Hydroxylamine-dependent acyl-biotin exchange capture from unstimulated immortalized mouse bone marrow-derived macrophages (1 to 263 of 527)

Acyl-biotin exchange (ABE) finds S-acylated (mostly palmitoylated) cysteines. Free thiols are first blocked, then hydroxylamine cleaves the thioester-linked fatty acids so the freed cysteines can be biotinylated and captured on streptavidin. Comparing lysate treated with hydroxylamine against a parallel aliquot without it separates acylation-dependent capture from proteins that stick to the beads regardless. The cells were immortalized macrophages derived from C57BL/6 mouse bone marrow, left unstimulated, and the enriched proteins were digested with trypsin.

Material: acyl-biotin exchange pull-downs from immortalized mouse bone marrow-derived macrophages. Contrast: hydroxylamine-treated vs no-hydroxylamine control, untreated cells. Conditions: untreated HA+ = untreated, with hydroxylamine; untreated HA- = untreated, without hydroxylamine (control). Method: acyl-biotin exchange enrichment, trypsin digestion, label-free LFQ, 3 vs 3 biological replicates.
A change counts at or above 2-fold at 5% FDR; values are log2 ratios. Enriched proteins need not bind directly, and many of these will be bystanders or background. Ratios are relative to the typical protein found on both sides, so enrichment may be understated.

Of 2439 proteins compared, 527 were enriched.

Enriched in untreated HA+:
Mtdh [Q80WJ7]: +6.5, 3/3 agree; Ckap4 [Q8BMK4]: +6.5, 3/3 agree; Lnpep [Q8C129]: +5.6, 3/3 agree; Gna13 [P27601]: +5.4, 3/3 agree; Mlec [Q6ZQI3]: +5.2, 3/3 agree; Gnaq [P21279]: +5.0, 3/3 agree; Dlat [Q8BMF4]: +4.8, 3/3 agree; Ly9 [Q01965]: +4.7, 3/3 agree; Scrib [Q80U72]: +4.5, 3/3 agree; Rap2b [P61226]: +4.5, 3/3 agree; Gk [Q64516]: +4.5, 2/2 agree; Pi4k2a [Q2TBE6]: +4.5, 3/3 agree; Aldh3b1 [Q80VQ0]: +4.4, 3/3 agree; Daglb [Q91WC9]: +4.4, 3/3 agree; Pdhx [Q8BKZ9]: +4.4, 3/3 agree; Irgm1 [Q60766]: +4.2, 3/3 agree; Cd36 [Q08857]: +4.1, 3/3 agree; Rftn1 [Q6A0D4]: +4.1, 3/3 agree; Steap3 [Q8CI59]: +4.1, 3/3 agree; Cep170 [Q6A065]: +4.0, 3/3 agree; Lyn [P25911]: +4.0, 3/3 agree; Cybb [Q61093]: +4.0, 3/3 agree; Myadm [O35682]: +3.9, 3/3 agree; Myof [Q69ZN7]: +3.8, 3/3 agree; Stim2 [P83093]: +3.7, 3/3 agree; Lrrc41 [Q8K1C9]: +3.7, 2/2 agree; Tfrc [Q62351]: +3.6, 3/3 agree; Canx [P35564]: +3.6, 3/3 agree; Nup210 [Q9QY81]: +3.5, 3/3 agree.
Ncstn [P57716]: +3.5, 3/3 agree; Jak1 [P52332]: +3.5, 3/3 agree; P2rx4 [Q9JJX6]: +3.5, 3/3 agree; Uba3 [Q8C878]: +3.4, 3/3 agree; MLV-related proviral Env polyprotein (P10404): +3.4, 3/3 agree; Pafah1b1 [P63005]: +3.3, 3/3 agree; Igf2r [Q07113]: +3.3, 3/3 agree; Ube2l3 [P68037]: +3.3, 3/3 agree; Dlst [Q9D2G2]: +3.2, 3/3 agree; Cd68 [P31996]: +3.2, 3/3 agree; Rnf214 [Q8BFU3]: +3.2, 3/3 agree; Ano6 [Q6P9J9]: +3.2, 3/3 agree; Cdk18 [Q04899]: +3.2, 3/3 agree; P2rx7 [Q9Z1M0]: +3.2, 3/3 agree; Akap13 [E9Q394]: +3.1, 3/3 agree; Spred1 [Q924S8]: +3.1, 3/3 agree; Ube2n [P61089]: +3.1, 3/3 agree; Lamtor1 [Q9CQ22]: +3.1, 3/3 agree; Slc4a7 [Q8BTY2]: +3.0, 3/3 agree; Ube2g2 [P60605]: +3.0, 3/3 agree; Scarb2 [O35114]: +3.0, 3/3 agree; Cpd [O89001]: +2.9, 3/3 agree; Uba6 [Q8C7R4]: +2.8, 3/3 agree; Npc1 [O35604]: +2.8, 3/3 agree; Lgals9 [O08573]: +2.8, 3/3 agree; Asah1 [Q9WV54]: +2.8, 3/3 agree; Oxsm [Q9D404]: +2.8, 3/3 agree; Ube2c [Q9D1C1]: +2.7, 3/3 agree; Trpv2 [Q9WTR1]: +2.7, 3/3 agree.
Casp3 [P70677]: +2.7, 3/3 agree; Nrp1 [P97333]: +2.7, 3/3 agree; Tlr2 [Q9QUN7]: +2.7, 3/3 agree; Blmh [Q8R016]: +2.6, 3/3 agree; Ube2k [P61087]: +2.6, 3/3 agree; Ints5 [Q8CHT3]: +2.5, 3/3 agree; Xpot [Q9CRT8]: +2.5, 3/3 agree; Hsd17b12 [O70503]: +2.5, 3/3 agree; Asns [Q61024]: +2.4, 3/3 agree; Sting1 [Q3TBT3]: +2.3, 3/3 agree; Ube2m [P61082]: +2.3, 3/3 agree; Cdc34 [Q8CFI2]: +2.3, 3/3 agree; Slco4a1 [Q8K078]: +2.2, 3/3 agree; Fndc3a [Q8BX90]: +2.2, 3/3 agree; Ube2s [Q921J4]: +2.2, 3/3 agree; Znf330 [Q922H9]: +2.2, 3/3 agree; Hmgcs1 [Q8JZK9]: +2.1, 3/3 agree; Acat1 [Q8QZT1]: +2.1, 3/3 agree; Nceh1 [Q8BLF1]: +2.1, 3/3 agree; Colec12 [Q8K4Q8]: +2.1, 3/3 agree; Ssr4 [Q62186]: +2.1, 3/3 agree; Gnai2 [P08752]: +2.1, 3/3 agree; Nrp2 [O35375]: +2.0, 3/3 agree; Ube2g1 [P62254]: +2.0, 3/3 agree; Vapb [Q9QY76]: +2.0, 3/3 agree; Adam10 [O35598]: +1.9, 3/3 agree; Ppat [Q8CIH9]: +1.9, 3/3 agree; Ufc1 [Q9CR09]: +1.9, 3/3 agree; Ube2t [Q9CQ37]: +1.9, 3/3 agree.
Slc7a5 [Q9Z127]: +1.9, 3/3 agree; Specc1 [Q5SXY1]: +1.9, 3/3 agree; Uba1 [Q02053]: +1.9, 3/3 agree; Psma5 [Q9Z2U1]: +1.8, 3/3 agree; Gaa [P70699]: +1.8, 3/3 agree; Gfpt1 [P47856]: +1.8, 3/3 agree; Mpp1 [P70290]: +1.8, 3/3 agree; Atg7 [Q9D906]: +1.8, 3/3 agree; Myo1e [E9Q634]: +1.8, 3/3 agree; Gnai3 [Q9DC51]: +1.7, 3/3 agree; Mcm6 [P97311]: +1.7, 3/3 agree; Eif4e [P63073]: +1.7, 3/3 agree; Sf3a3 [Q9D554]: +1.7, 3/3 agree; Stt3a [P46978]: +1.7, 3/3 agree; Ppp1cb [P62141]: +1.6, 3/3 agree; Uba5 [Q8VE47]: +1.6, 3/3 agree; Rps6ka3 [P18654]: +1.6, 3/3 agree; Sacm1l [Q9EP69]: +1.6, 3/3 agree; Cops3 [O88543]: +1.6, 3/3 agree; Gdi2 [Q61598]: +1.6, 3/3 agree; C1qb [P14106]: +1.6, 3/3 agree; Rps6ka1 [P18653]: +1.6, 3/3 agree; Slc16a1 [P53986]: +1.6, 3/3 agree; Aldh9a1 [Q9JLJ2]: +1.6, 3/3 agree; Uba7 [Q9DBK7]: +1.6, 3/3 agree; Rragc/Rragd [Q99K70]: +1.6, 3/3 agree; Rps27a/Ubb/Ubc [P62983]: +1.6, 3/3 agree; Ap2m1 [P84091]: +1.6, 3/3 agree; Vapa [Q9WV55]: +1.5, 3/3 agree.
Numb [Q9QZS3]: +1.5, 3/3 agree; Abcc1 [O35379]: +1.5, 3/3 agree; Acat2 [Q8CAY6]: +1.5, 3/3 agree; Tm9sf4 [Q8BH24]: +1.5, 3/3 agree; Ptcd3 [Q14C51]: +1.5, 3/3 agree; Agpat5 [Q9D1E8]: +1.5, 3/3 agree; Cebpz [P53569]: +1.5, 3/3 agree; Scp2 [P32020]: +1.5, 2/2 agree; Mecr [Q9DCS3]: +1.4, 3/3 agree; Slc25a4 [P48962]: +1.4, 3/3 agree; Gtpbp4 [Q99ME9]: +1.4, 3/3 agree; Psme2 [P97372]: +1.4, 3/3 agree; Exoc4 [O35382]: +1.4, 3/3 agree; Itga4 [Q00651]: +1.4, 3/3 agree; Sec63 [Q8VHE0]: +1.4, 3/3 agree.

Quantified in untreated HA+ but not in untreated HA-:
Cd44 [P15379]: 3/3 replicates; Stom [P54116]: 3/3 replicates; Ifitm3 [Q9CQW9]: 3/3 replicates; Slc1a5 [P51912]: 3/3 replicates; Atp11c [Q9QZW0]: 3/3 replicates; Nras [P08556]: 3/3 replicates; Timm44 [O35857]: 3/3 replicates; Emb [P21995]: 3/3 replicates; Trappc3 [O55013]: 3/3 replicates; Plp2 [Q9R1Q7]: 3/3 replicates; Igsf8 [Q8R366]: 3/3 replicates; Uqcc2 [Q9CQY6]: 3/3 replicates; Snap23 [O09044]: 3/3 replicates; Cd74 [P04441]: 3/3 replicates; Scamp3 [O35609]: 3/3 replicates; Plscr3 [Q9JIZ9]: 3/3 replicates; Flot1 [O08917]: 3/3 replicates; Pigt [Q8BXQ2]: 3/3 replicates; Ube2d3 [P61079]: 3/3 replicates; Slc37a2 [Q9WU81]: 3/3 replicates; Rp2 [Q9EPK2]: 3/3 replicates; Slc16a3 [P57787]: 3/3 replicates; Stx8 [O88983]: 3/3 replicates; Rras [P10833]: 3/3 replicates; Tmx1 [Q8VBT0]: 3/3 replicates; Gnas [Q6R0H7]: 3/3 replicates.
Kiaa2013 [Q91X21]: 3/3 replicates; Plscr1 [Q9JJ00]: 3/3 replicates; Slc23a2 [Q9EPR4]: 3/3 replicates; Scarb1 [Q61009]: 3/3 replicates; Pals2 [Q9JLB0]: 3/3 replicates; Vamp7 [P70280]: 3/3 replicates; Slc35b2 [Q91ZN5]: 3/3 replicates; M6pr [P24668]: 3/3 replicates; Slc6a6 [O35316]: 3/3 replicates; Ube2e2 [Q91W82]: 3/3 replicates; Ube2f [Q9CY34]: 3/3 replicates; Scamp2 [Q9ERN0]: 3/3 replicates; Syne3 [Q4FZC9]: 3/3 replicates; Cd86 [P42082]: 3/3 replicates; Rtn3 [Q9ES97]: 3/3 replicates; Slc7a1 [Q09143]: 3/3 replicates; Tmx4 [Q8C0L0]: 3/3 replicates; Cyba [Q61462]: 3/3 replicates; Spryd7 [Q3TFQ1]: 3/3 replicates; Ube2a [Q9Z255]: 3/3 replicates; Cd82 [P40237]: 3/3 replicates; Pacc1 [Q9D771]: 3/3 replicates; Hgsnat [Q3UDW8]: 3/3 replicates; Golim4 [Q8BXA1]: 3/3 replicates; Mcoln3 [Q8R4F0]: 3/3 replicates; Dbt [P53395]: 3/3 replicates.
Vamp4 [O70480]: 3/3 replicates; Tmx3 [Q8BXZ1]: 3/3 replicates; Ergic2 [Q9CR89]: 3/3 replicates; Zdhhc20 [Q5Y5T1]: 3/3 replicates; Tmed1 [Q3V009]: 3/3 replicates; Flot2 [Q60634]: 3/3 replicates; Pip4p2 [Q9CZX7]: 3/3 replicates; Slc15a4 [Q91W98]: 3/3 replicates; Csnk1g3 [Q8C4X2]: 3/3 replicates; Fyn [P39688]: 3/3 replicates; Rap2c [Q8BU31]: 3/3 replicates; Ergic1 [Q9DC16]: 3/3 replicates; Irgm2 [A0A140LIF8]: 3/3 replicates; Rap2a [Q80ZJ1]: 3/3 replicates; Ccny [Q8BGU5]: 3/3 replicates; Itm2b [O89051]: 3/3 replicates; Pvr [Q8K094]: 3/3 replicates; Adpgk [Q8VDL4]: 3/3 replicates; Reep5 [Q60870]: 3/3 replicates; Ube2r2 [Q6ZWZ2]: 3/3 replicates; Stx7 [O70439]: 3/3 replicates; Arl6ip6 [Q8BH07]: 3/3 replicates; Rfx1 [P48377]: 3/3 replicates; Ube2z [Q3UE37]: 3/3 replicates; Serinc1 [Q9QZI8]: 3/3 replicates; Csf2ra [Q00941]: 3/3 replicates.
Psen1 [P49769]: 3/3 replicates; Scamp1 [Q8K021]: 3/3 replicates; Slc19a1 [P41438]: 3/3 replicates; Ube2b [P63147]: 3/3 replicates; Bri3bp [Q8BXV2]: 3/3 replicates; Itga6 [Q61739]: 3/3 replicates; Antxr2 [Q6DFX2]: 3/3 replicates; Eepd1 [Q3TGW2]: 3/3 replicates; Fam234a [Q8C0Z1]: 3/3 replicates; Erbin [Q80TH2]: 3/3 replicates; Slc38a1 [Q8K2P7]: 3/3 replicates; Slc35f6 [Q8VE96]: 3/3 replicates; Slc38a2 [Q8CFE6]: 3/3 replicates; Clec4e [Q9R0Q8]: 3/3 replicates; Lipt2 [Q9D009]: 3/3 replicates; Slc39a6 [Q8C145]: 3/3 replicates; Hras [Q61411]: 3/3 replicates; Ebag9 [Q9D0V7]: 3/3 replicates; Galnt12 [Q8BGT9]: 3/3 replicates; Ece1 [Q4PZA2]: 3/3 replicates; Slc15a3 [Q8BPX9]: 3/3 replicates; Cd276 [Q8VE98]: 3/3 replicates; Abhd17b [Q7M759]: 3/3 replicates; Stx12 [Q9ER00]: 3/3 replicates; Tspan14 [Q8QZY6]: 3/3 replicates; Calhm2 [Q8VEC4]: 3/3 replicates.
Tmem63a [Q91YT8]: 3/3 replicates; Rer1 [Q9CQU3]: 3/3 replicates; Ergic3 [Q9CQE7]: 3/3 replicates; Entpd1 [P55772]: 3/3 replicates; Dnajc5 [P60904]: 3/3 replicates; Icam2 [P35330]: 3/3 replicates; Cmtm4 [Q8CJ61]: 3/3 replicates; Tmem168 [Q91VX9]: 3/3 replicates; Efr3a [Q8BG67]: 3/3 replicates; Atp7a [Q64430]: 3/3 replicates; Abcg2 [Q7TMS5]: 3/3 replicates; Arl6ip5 [Q8R5J9]: 3/3 replicates; Ube2i [P63280]: 3/3 replicates; Abhd16a [Q9Z1Q2]: 3/3 replicates; Capn5 [O08688]: 3/3 replicates; Zdhhc5 [Q8VDZ4]: 3/3 replicates; Rps27l [Q6ZWY3]: 3/3 replicates; Cd72 [P21855]: 3/3 replicates; Itm2c [Q91VK4]: 3/3 replicates; Spcs1 [Q9D958]: 3/3 replicates; Pole [Q9WVF7]: 3/3 replicates; Igsf6 [P0C6B7]: 3/3 replicates; Tapt1 [Q4VBD2]: 3/3 replicates; Man1b1 [A2AJ15]: 3/3 replicates; Sppl2b [Q3TD49]: 3/3 replicates; Tmem115 [Q9WUH1]: 3/3 replicates.
Clcc1 [Q99LI2]: 3/3 replicates; Adcy7 [P51829]: 3/3 replicates.

Well-known palmitoylated proteins are among the hydroxylamine-dependent set: heterotrimeric G-protein alpha subunits (Gna13, Gnaq), the Src-family kinase Lyn, NRas, CKAP4, calnexin, the transferrin receptor, CD36, CD44, stomatin, IFITM3 and raftlin. Histones and ribosomal proteins are the typical non-specific bead binders and tend to fall on the control side. Dlat and Pdhx are lipoylated subunits of pyruvate dehydrogenase and may be captured through their lipoyl groups rather than through acylation, so not every enriched protein is necessarily acylated.